Protein content of unstimulated mouse RAW 264.7 macrophages (1 to 561 of 1123)

RAW 264.7 is a mouse macrophage cell line widely used to model innate immune responses. Here the cells were grown without any stimulus and, before harvest, moved into serum-free medium. Whole-cell lysates were digested and measured by label-free data-independent mass spectrometry.

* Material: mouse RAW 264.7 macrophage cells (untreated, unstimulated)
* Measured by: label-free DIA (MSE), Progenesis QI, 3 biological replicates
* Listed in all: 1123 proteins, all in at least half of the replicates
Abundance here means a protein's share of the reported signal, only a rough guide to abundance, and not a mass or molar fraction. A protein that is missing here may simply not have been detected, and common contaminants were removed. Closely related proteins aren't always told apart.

| rank | gene | abundance (%) |
| --- | --- | --- |
| 1 | H4c1 | 3.2 |
| 2 | Gapdh | 2.7 |
| 3 | Actb/Actg1 | 2.7 |
| 4 | Pkm/Pus3 | 2.2 |
| 5 | Eno1/Gk2 | 1.9 |
| 6 | Aldoa | 1.6 |
| 7 | Pgk1 | 1.4 |
| 8 | Ppia/Ppif/Kpna1/… | 1.3 |
| 9 | Hspa8 | 1.1 |
| 10 | H3c1 | 0.9 |
| 11 | Eef1a1 | 0.87 |
| 12 | Ldha | 0.83 |
| 13 | Rplp1 | 0.75 |
| 14 | Vim | 0.65 |
| 15 | Pgam1 | 0.61 |
| 16 | Lcp1 | 0.6 |
| 17 | Pfn1 | 0.57 |
| 18 | Anxa5/Tubgcp2 | 0.57 |
| 19 | Lgals3 | 0.54 |
| 20 | Rps27a | 0.53 |
| 21 | Npm1 | 0.49 |
| 22 | Tpi1 | 0.47 |
| 23 | Prdx1 | 0.47 |
| 24 | Calr | 0.46 |
| 25 | Ganab | 0.46 |
| 26 | Prmt5 | 0.45 |
| 27 | Fabp5 | 0.44 |
| 28 | Hspd1 | 0.44 |
| 29 | Mdh2/Tmprss11b/Usp27x | 0.43 |
| 30 | Cfl1/Scgb2b24 | 0.41 |
| 31 | S100a4 | 0.41 |
| 32 | Hsp90ab1 | 0.41 |
| 33 | P4hb/Tmx3 | 0.39 |
| 34 | Eef2 | 0.36 |
| 35 | Atp5f1b | 0.35 |
| 36 | Rpsa | 0.34 |
| 37 | Tubb5 | 0.34 |
| 38 | Gpi | 0.34 |
| 39 | Rpl9 | 0.34 |
| 40 | Ywhae | 0.33 |
| 41 | Cap1 | 0.33 |
| 42 | Pgd | 0.32 |
| 43 | Rps3a | 0.32 |
| 44 | Mif | 0.32 |
| 45 | Rpl7 | 0.32 |
| 46 | Capg/Ampd1 | 0.32 |
| 47 | Psmc3 | 0.31 |
| 48 | Rps12 | 0.3 |
| 49 | Arhgdia | 0.3 |
| 50 | Hnrnpa3 | 0.3 |
| 51 | Rps25 | 0.29 |
| 52 | Ncl | 0.28 |
| 53 | Rps13 | 0.28 |
| 54 | Calm1/Calm2/Calm3/… | 0.28 |
| 55 | Bax | 0.28 |
| 56 | Atp5f1a | 0.28 |
| 57 | Rplp0 | 0.28 |
| 58 | Rps3 | 0.27 |
| 59 | Nme2 | 0.27 |
| 60 | Hnrnpk | 0.27 |
| 61 | Hnrnpa2b1 | 0.27 |
| 62 | Hsp90b1 | 0.27 |
| 63 | Psap | 0.27 |
| 64 | Acaa1a | 0.27 |
| 65 | Msn | 0.25 |
| 66 | Aldh2 | 0.25 |
| 67 | Eif4a1 | 0.25 |
| 68 | Thrb | 0.25 |
| 69 | Sod1 | 0.25 |
| 70 | Ywhaz | 0.25 |
| 71 | Tkt | 0.25 |
| 72 | Hspa5 | 0.24 |
| 73 | Rps20 | 0.24 |
| 74 | Coro1a | 0.24 |
| 75 | Hyou1 | 0.24 |
| 76 | H2az1/H2az2 | 0.24 |
| 77 | Rpl11 | 0.24 |
| 78 | Got2 | 0.24 |
| 79 | Tpt1 | 0.23 |
| 80 | Rack1/Osbpl5 | 0.23 |
| 81 | Myh9 | 0.23 |
| 82 | Set | 0.23 |
| 83 | Ran | 0.23 |
| 84 | Tcp1 | 0.23 |
| 85 | Rnf40 | 0.23 |
| 86 | Hnrnpf | 0.22 |
| 87 | Pdia3 | 0.22 |
| 88 | Fkbp4 | 0.22 |
| 89 | Clic1 | 0.22 |
| 90 | Hmgb2 | 0.22 |
| 91 | Pcbp1 | 0.22 |
| 92 | Rps10 | 0.21 |
| 93 | Ptbp1 | 0.21 |
| 94 | Dbi | 0.21 |
| 95 | Hnrnpu | 0.2 |
| 96 | Myl6 | 0.2 |
| 97 | Hnrnpab | 0.2 |
| 98 | Ubb/Ubc/Uba52 | 0.2 |
| 99 | Gsn | 0.2 |
| 100 | Gdi2 | 0.2 |
| 101 | Snx25 | 0.2 |
| 102 | Taldo1 | 0.2 |
| 103 | Rpl26 | 0.2 |
| 104 | Ywhag | 0.19 |
| 105 | Rps18 | 0.19 |
| 106 | Slc25a5 | 0.19 |
| 107 | Rpl12 | 0.19 |
| 108 | Rpl23 | 0.19 |
| 109 | Pcna | 0.19 |
| 110 | Tagln2 | 0.19 |
| 111 | Rpl4 | 0.19 |
| 112 | Idh1 | 0.19 |
| 113 | Rplp2 | 0.18 |
| 114 | Rps5 | 0.18 |
| 115 | Shmt2 | 0.18 |
| 116 | Hnrnpl | 0.18 |
| 117 | Esd | 0.18 |
| 118 | Ctsd | 0.18 |
| 119 | Aldoc | 0.18 |
| 120 | C1qbp | 0.18 |
| 121 | Rps28 | 0.17 |
| 122 | Tufm | 0.17 |
| 123 | Aldh18a1 | 0.17 |
| 124 | Canx | 0.17 |
| 125 | Smc1a | 0.17 |
| 126 | Acsl4 | 0.17 |
| 127 | Cct2 | 0.17 |
| 128 | Ptma | 0.17 |
| 129 | Psmd11 | 0.17 |
| 130 | Ptges3 | 0.17 |
| 131 | Fdps | 0.17 |
| 132 | Por | 0.17 |
| 133 | Rab5a | 0.17 |
| 134 | Rpl27a | 0.17 |
| 135 | Mdh1 | 0.16 |
| 136 | Vcp | 0.16 |
| 137 | Ddx5 | 0.16 |
| 138 | Cct8 | 0.16 |
| 139 | Cep162 | 0.16 |
| 140 | Rps14 | 0.16 |
| 141 | Lgals1 | 0.15 |
| 142 | Eef1g | 0.15 |
| 143 | Rpl5 | 0.15 |
| 144 | Erp29 | 0.15 |
| 145 | Cstb | 0.15 |
| 146 | Psme1 | 0.15 |
| 147 | Rps19 | 0.15 |
| 148 | Hspa4 | 0.15 |
| 149 | Rps9 | 0.15 |
| 150 | Rpl18 | 0.15 |
| 151 | Rpl22 | 0.15 |
| 152 | Hspa9 | 0.15 |
| 153 | Hnrnpc | 0.15 |
| 154 | Arpc4 | 0.15 |
| 155 | Phgdh | 0.15 |
| 156 | Aprt | 0.15 |
| 157 | Rpl13 | 0.15 |
| 158 | Plekhh2 | 0.14 |
| 159 | Nap1l1 | 0.14 |
| 160 | Rps21 | 0.14 |
| 161 | Rpl7a | 0.14 |
| 162 | MLV-related | 0.14 |
| 163 | Sars1 | 0.14 |
| 164 | Cltc/Ephb2 | 0.14 |
| 165 | Cct3 | 0.14 |
| 166 | Rpl27 | 0.14 |
| 167 | Vat1 | 0.14 |
| 168 | Rps2 | 0.14 |
| 169 | Cd14 | 0.14 |
| 170 | Pdia6 | 0.14 |
| 171 | Bltp3b | 0.14 |
| 172 | Rnh1 | 0.14 |
| 173 | Ncf2 | 0.14 |
| 174 | Morc2a | 0.13 |
| 175 | Anp32b | 0.13 |
| 176 | Cct7 | 0.13 |
| 177 | Hsp90aa1/Patl1/Spa17/… | 0.13 |
| 178 | Cyp2c23 | 0.13 |
| 179 | Rpl30 | 0.13 |
| 180 | Arhgdib | 0.13 |
| 181 | Rps16 | 0.13 |
| 182 | Actr3 | 0.13 |
| 183 | Myom3 | 0.13 |
| 184 | Uba1 | 0.13 |
| 185 | Myl12b/Myl9 | 0.13 |
| 186 | Stk31 | 0.13 |
| 187 | Rpl14 | 0.13 |
| 188 | Rps4x | 0.13 |
| 189 | Rpl17 | 0.12 |
| 190 | Rps15a | 0.12 |
| 191 | Lmna | 0.12 |
| 192 | Rpl13a | 0.12 |
| 193 | Rpl24 | 0.12 |
| 194 | Pabpc1 | 0.12 |
| 195 | Gpnmb | 0.12 |
| 196 | S100a6 | 0.12 |
| 197 | Anxa1/Cox18 | 0.12 |
| 198 | Cs | 0.12 |
| 199 | Kif11 | 0.12 |
| 200 | Prdx2 | 0.12 |
| 201 | Akr1a1 | 0.12 |
| 202 | Naca | 0.12 |
| 203 | Psmb1 | 0.12 |
| 204 | Akr1b1 | 0.12 |
| 205 | Usp5 | 0.12 |
| 206 | Rps7 | 0.12 |
| 207 | Rpl28 | 0.12 |
| 208 | Rps6 | 0.12 |
| 209 | Eno2 | 0.12 |
| 210 | St13 | 0.11 |
| 211 | Aldh1a7 | 0.11 |
| 212 | Gusb | 0.11 |
| 213 | Atp6v0c | 0.11 |
| 214 | Rps11 | 0.11 |
| 215 | Clic4 | 0.11 |
| 216 | Serbp1 | 0.11 |
| 217 | Fh | 0.11 |
| 218 | Glud1/Rasgef1c | 0.11 |
| 219 | Eftud2 | 0.11 |
| 220 | Atp2a3 | 0.11 |
| 221 | Rpl18a | 0.11 |
| 222 | Cwf19l2 | 0.11 |
| 223 | Ppib | 0.11 |
| 224 | Cracr2a | 0.11 |
| 225 | Ap3b2 | 0.11 |
| 226 | Ckb | 0.11 |
| 227 | Rpl23a | 0.11 |
| 228 | Psme2 | 0.11 |
| 229 | Ctsb | 0.11 |
| 230 | Virma | 0.11 |
| 231 | Washc5 | 0.11 |
| 232 | Npc2 | 0.1 |
| 233 | Pa2g4 | 0.1 |
| 234 | Psat1 | 0.1 |
| 235 | H1-5 | 0.1 |
| 236 | Rps24 | 0.1 |
| 237 | Anxa3 | 0.1 |
| 238 | Adap2 | 0.1 |
| 239 | Snrpe | 0.1 |
| 240 | Prdx5 | 0.1 |
| 241 | Acod1 | 0.1 |
| 242 | Lyz1 | 0.1 |
| 243 | Psma5 | 0.1 |
| 244 | Mtcl2 | 0.1 |
| 245 | Pcbp2/Pcbp3 | 0.1 |
| 246 | Rpl35 | 0.1 |
| 247 | Iqgap1/Snrpg/B4galnt3/… | 0.1 |
| 248 | Anxa2 | 0.1 |
| 249 | Rpl6 | 0.099 |
| 250 | Hk2 | 0.099 |
| 251 | Blvra | 0.098 |
| 252 | Nek2 | 0.098 |
| 253 | H2ac4/H2ac6/H2ac7/… | 0.098 |
| 254 | Psma6 | 0.097 |
| 255 | Hnrnpm | 0.097 |
| 256 | Rps15 | 0.097 |
| 257 | Ctsa | 0.097 |
| 258 | Ddx39b | 0.097 |
| 259 | Katnal1 | 0.096 |
| 260 | Etfa | 0.096 |
| 261 | Cct6a | 0.095 |
| 262 | Nop58 | 0.095 |
| 263 | Sirpa | 0.094 |
| 264 | Rpl15 | 0.094 |
| 265 | Crocc | 0.093 |
| 266 | Hspe1 | 0.093 |
| 267 | Psma7 | 0.093 |
| 268 | Pmfbp1 | 0.092 |
| 269 | Oxct1 | 0.092 |
| 270 | Prpf19 | 0.092 |
| 271 | Lars1 | 0.092 |
| 272 | Glrx | 0.092 |
| 273 | Phb2 | 0.092 |
| 274 | Psmb4 | 0.092 |
| 275 | Numa1/Sys1/Ubr7/… | 0.091 |
| 276 | Cct5 | 0.091 |
| 277 | Ahcyl2/Ahcyl1 | 0.091 |
| 278 | Eif3a | 0.091 |
| 279 | Eif5a | 0.091 |
| 280 | Mybbp1a | 0.09 |
| 281 | Atp2a2/Atp2a1 | 0.09 |
| 282 | Dhx9 | 0.09 |
| 283 | Actbl2 | 0.089 |
| 284 | Actn1 | 0.089 |
| 285 | Cct4 | 0.087 |
| 286 | Rpl10a | 0.087 |
| 287 | Dld | 0.087 |
| 288 | P4ha1 | 0.086 |
| 289 | Snrpd3 | 0.086 |
| 290 | Ywhab | 0.086 |
| 291 | Cst3 | 0.086 |
| 292 | Eef1d | 0.085 |
| 293 | Vars1 | 0.085 |
| 294 | Ruvbl2 | 0.085 |
| 295 | Impdh2 | 0.084 |
| 296 | Iqgap2 | 0.084 |
| 297 | Rtn4 | 0.084 |
| 298 | Rps8 | 0.083 |
| 299 | Ssb | 0.083 |
| 300 | Polr3h | 0.083 |
| 301 | Colgalt1 | 0.082 |
| 302 | Vwa5a | 0.081 |
| 303 | Arpc3 | 0.081 |
| 304 | Rala/Ralb | 0.081 |
| 305 | Eef1b | 0.081 |
| 306 | Anxa4 | 0.081 |
| 307 | Wdr1 | 0.081 |
| 308 | Trpm7 | 0.081 |
| 309 | Hmgb1 | 0.08 |
| 310 | Cse1l | 0.08 |
| 311 | Apex1 | 0.08 |
| 312 | Hnrnpa1 | 0.08 |
| 313 | Thsd7a | 0.079 |
| 314 | Prdx6 | 0.079 |
| 315 | Nefh | 0.079 |
| 316 | Sod2 | 0.078 |
| 317 | Nars1 | 0.078 |
| 318 | Kctd16 | 0.078 |
| 319 | Mthfd1 | 0.077 |
| 320 | Dars1 | 0.077 |
| 321 | Ehd1 | 0.077 |
| 322 | Ctss | 0.077 |
| 323 | Tnf | 0.076 |
| 324 | Glo1 | 0.076 |
| 325 | Atic/Nsun3 | 0.076 |
| 326 | Ssr4 | 0.075 |
| 327 | Ephb3 | 0.075 |
| 328 | Rpl3 | 0.075 |
| 329 | Tubb4b | 0.075 |
| 330 | Gfap | 0.075 |
| 331 | G6pdx | 0.074 |
| 332 | Pebp1 | 0.074 |
| 333 | Septin2 | 0.074 |
| 334 | Mroh7 | 0.073 |
| 335 | Aco2 | 0.073 |
| 336 | Gstm1 | 0.072 |
| 337 | Atp6v1a | 0.072 |
| 338 | Dpysl2 | 0.072 |
| 339 | Trap1 | 0.072 |
| 340 | Ppp2r1a | 0.072 |
| 341 | Tpm4 | 0.071 |
| 342 | Rb1cc1/Sptlc2/Adprhl1/… | 0.071 |
| 343 | Sucla2 | 0.071 |
| 344 | Mia3 | 0.07 |
| 345 | Anp32a/Anp32c | 0.07 |
| 346 | Arpc1b | 0.07 |
| 347 | Copb1 | 0.069 |
| 348 | Hint1 | 0.069 |
| 349 | Cul1 | 0.068 |
| 350 | Hdgf | 0.067 |
| 351 | Actr2 | 0.066 |
| 352 | Kpnb1 | 0.066 |
| 353 | Fkbp1a | 0.066 |
| 354 | Psma2 | 0.066 |
| 355 | Rpl36 | 0.066 |
| 356 | Atp1a3 | 0.066 |
| 357 | Rars1 | 0.066 |
| 358 | Nampt | 0.065 |
| 359 | Etfb | 0.065 |
| 360 | Cyfip2/Prdm10/Cdadc1 | 0.065 |
| 361 | Ostf1 | 0.065 |
| 362 | Ccdc171 | 0.065 |
| 363 | Acly | 0.065 |
| 364 | Tmsb4x/Tmsb10 | 0.065 |
| 365 | Eif2ak3 | 0.064 |
| 366 | Angptl1 | 0.064 |
| 367 | Rpl8 | 0.064 |
| 368 | Akap4 | 0.064 |
| 369 | Capzb | 0.063 |
| 370 | Arap2 | 0.063 |
| 371 | Rpl19 | 0.063 |
| 372 | Pfkp | 0.063 |
| 373 | Nefl | 0.062 |
| 374 | Atp6v1e1 | 0.062 |
| 375 | Sdha/Slc4a4 | 0.062 |
| 376 | Pfkl | 0.062 |
| 377 | Btf3 | 0.062 |
| 378 | Got1 | 0.061 |
| 379 | Gtf2i | 0.061 |
| 380 | Rbbp4 | 0.061 |
| 381 | Lyz2 | 0.061 |
| 382 | Cndp2 | 0.061 |
| 383 | Hexb | 0.06 |
| 384 | Mreg | 0.06 |
| 385 | Psmb2 | 0.06 |
| 386 | Ccdc175 | 0.06 |
| 387 | Hdlbp | 0.06 |
| 388 | Eif4g2 | 0.06 |
| 389 | Fus | 0.06 |
| 390 | Xpo1 | 0.059 |
| 391 | Ddost | 0.059 |
| 392 | Eif4g3/Brip1/Pdzrn3 | 0.059 |
| 393 | Tigar | 0.059 |
| 394 | Flrt1 | 0.059 |
| 395 | Cdc42 | 0.058 |
| 396 | Ptpn6 | 0.058 |
| 397 | Usp14 | 0.058 |
| 398 | Csf1r | 0.058 |
| 399 | Cep170 | 0.058 |
| 400 | Eif2s3x/Eif2s3y | 0.058 |
| 401 | Park7 | 0.057 |
| 402 | Oas1b | 0.057 |
| 403 | Top2a/Rnf130/Tdrd1 | 0.057 |
| 404 | Poln | 0.057 |
| 405 | Yars1 | 0.057 |
| 406 | Slc25a3 | 0.057 |
| 407 | Znhit6 | 0.057 |
| 408 | Atp6v1b2 | 0.057 |
| 409 | Copa | 0.056 |
| 410 | Psmd2 | 0.056 |
| 411 | Ttc7b | 0.056 |
| 412 | Gart | 0.056 |
| 413 | Cyb5a | 0.056 |
| 414 | Rapgef3 | 0.055 |
| 415 | Syncrip | 0.055 |
| 416 | Psmc1 | 0.055 |
| 417 | Rab10 | 0.055 |
| 418 | Psma8 | 0.054 |
| 419 | Iars1 | 0.054 |
| 420 | Lonp1 | 0.053 |
| 421 | Rpl34 | 0.053 |
| 422 | Cdc42bpg | 0.053 |
| 423 | Asph | 0.053 |
| 424 | Atp5f1d | 0.053 |
| 425 | Vdac2 | 0.053 |
| 426 | Fermt3/Zfy1/Zfy2/… | 0.053 |
| 427 | Hnrnpd | 0.053 |
| 428 | Stat1 | 0.052 |
| 429 | Thbs1 | 0.052 |
| 430 | Lrriq1 | 0.052 |
| 431 | Dhx15 | 0.052 |
| 432 | Ccdc39 | 0.052 |
| 433 | Anp32e | 0.052 |
| 434 | Rab6a | 0.052 |
| 435 | S100a11 | 0.052 |
| 436 | Triobp | 0.051 |
| 437 | Ppp1ca/Ppp1cc/Ppp1cb | 0.051 |
| 438 | Ywhah | 0.051 |
| 439 | Rab7a | 0.051 |
| 440 | Gnb2/Gnb4 | 0.051 |
| 441 | Arl3 | 0.051 |
| 442 | Pgm1 | 0.051 |
| 443 | Ppa1 | 0.051 |
| 444 | Cd200r1 | 0.051 |
| 445 | Atp8b5 | 0.05 |
| 446 | Eif3b | 0.05 |
| 447 | Vapb | 0.05 |
| 448 | Oasl1 | 0.05 |
| 449 | Stk26 | 0.05 |
| 450 | Stom | 0.049 |
| 451 | Txnl1 | 0.049 |
| 452 | Arpc5 | 0.049 |
| 453 | Ptgs2 | 0.049 |
| 454 | Dync1li1 | 0.048 |
| 455 | Znf518a | 0.048 |
| 456 | Lcn2 | 0.048 |
| 457 | Atf7ip | 0.048 |
| 458 | Kif15 | 0.048 |
| 459 | H2bc7/H2bc12/Hist1h2bp/… | 0.048 |
| 460 | Rps27 | 0.048 |
| 461 | Ddx17 | 0.048 |
| 462 | Nmt1 | 0.048 |
| 463 | Prps2 | 0.047 |
| 464 | Hsph1 | 0.047 |
| 465 | Pgk2 | 0.047 |
| 466 | Mapk12 | 0.047 |
| 467 | Myo1f | 0.047 |
| 468 | Pnp | 0.047 |
| 469 | Prkar1a | 0.047 |
| 470 | Snx1 | 0.046 |
| 471 | Cycs | 0.046 |
| 472 | Psma4 | 0.046 |
| 473 | Clasp1 | 0.046 |
| 474 | Twnk | 0.046 |
| 475 | Nsf | 0.046 |
| 476 | Rabgef1 | 0.046 |
| 477 | Plxna2 | 0.046 |
| 478 | Slc25a31 | 0.046 |
| 479 | Gbf1 | 0.046 |
| 480 | Khsrp | 0.046 |
| 481 | Clvs2 | 0.045 |
| 482 | Sfpq | 0.045 |
| 483 | Ddx21 | 0.045 |
| 484 | Wwox | 0.045 |
| 485 | Rap1b | 0.045 |
| 486 | B2m | 0.045 |
| 487 | Itgam | 0.045 |
| 488 | Rap1a | 0.045 |
| 489 | Eif6 | 0.044 |
| 490 | Ehd4/Ehd3 | 0.044 |
| 491 | Spopl | 0.044 |
| 492 | Smc6 | 0.044 |
| 493 | Wwc1 | 0.044 |
| 494 | Cdc42bpa | 0.044 |
| 495 | Cacybp | 0.044 |
| 496 | Atg7 | 0.043 |
| 497 | Stip1 | 0.043 |
| 498 | Oat/Ucp1 | 0.043 |
| 499 | Ywhaq | 0.043 |
| 500 | Eif3d | 0.043 |
| 501 | Lpxn | 0.043 |
| 502 | Banf1 | 0.043 |
| 503 | Dhx57/Myrfl | 0.043 |
| 504 | Timm13 | 0.043 |
| 505 | Bbs9 | 0.043 |
| 506 | Serpinb6 | 0.043 |
| 507 | Ptbp3 | 0.043 |
| 508 | H2-L/H2-D1/H2-K1/… | 0.043 |
| 509 | Capza2 | 0.043 |
| 510 | Dsg2 | 0.043 |
| 511 | Mtrr | 0.043 |
| 512 | Smc4 | 0.043 |
| 513 | Vps4b | 0.042 |
| 514 | Kdm3b | 0.042 |
| 515 | Mcf2l | 0.042 |
| 516 | Erh | 0.042 |
| 517 | Rab14 | 0.042 |
| 518 | Hprt1 | 0.041 |
| 519 | Eif3i | 0.041 |
| 520 | Wdr43 | 0.041 |
| 521 | S100a10 | 0.041 |
| 522 | Lgals3bp | 0.041 |
| 523 | Nox1 | 0.041 |
| 524 | Ero1a | 0.041 |
| 525 | Timp1 | 0.041 |
| 526 | Top3a | 0.041 |
| 527 | Atp5pd | 0.041 |
| 528 | Map3k5 | 0.041 |
| 529 | Mgat5 | 0.04 |
| 530 | Nme1 | 0.04 |
| 531 | Rac2/Rhoq | 0.04 |
| 532 | Gnai2 | 0.04 |
| 533 | B3glct | 0.04 |
| 534 | Arl1 | 0.04 |
| 535 | Trpc4ap | 0.039 |
| 536 | Rpl36a | 0.039 |
| 537 | Kif9 | 0.039 |
| 538 | Hnrnpul2 | 0.039 |
| 539 | Atp1a1 | 0.039 |
| 540 | Ahcy/Slco1a1 | 0.039 |
| 541 | Vdac3 | 0.039 |
| 542 | Cotl1 | 0.039 |
| 543 | Ndufa4 | 0.038 |
| 544 | Sdk1 | 0.038 |
| 545 | Arpc1a | 0.038 |
| 546 | Hadha | 0.038 |
| 547 | Rint1 | 0.038 |
| 548 | Myo1e | 0.038 |
| 549 | Cbx3/Cbx1 | 0.038 |
| 550 | Smc3 | 0.038 |
| 551 | Actn3 | 0.038 |
| 552 | Cstdc1 | 0.038 |
| 553 | Aox2/Nxph2 | 0.038 |
| 554 | Sh3bgrl | 0.037 |
| 555 | Sdc4 | 0.037 |
| 556 | Ccdc73 | 0.037 |
| 557 | Atp1b3 | 0.037 |
| 558 | Psmd13 | 0.037 |
| 559 | Rpl29 | 0.037 |
| 560 | Ewsr1 | 0.037 |
| 561 | Cdk18 | 0.036 |

Glycolytic enzymes (GAPDH, enolase, aldolase, pyruvate kinase, phosphoglycerate kinase), histones, actin and chaperones fill the top of the list, which is typical of a proliferating cultured cell line. Macrophage-associated proteins such as plastin-2, galectin-3 and macrophage migration inhibitory factor also rank high.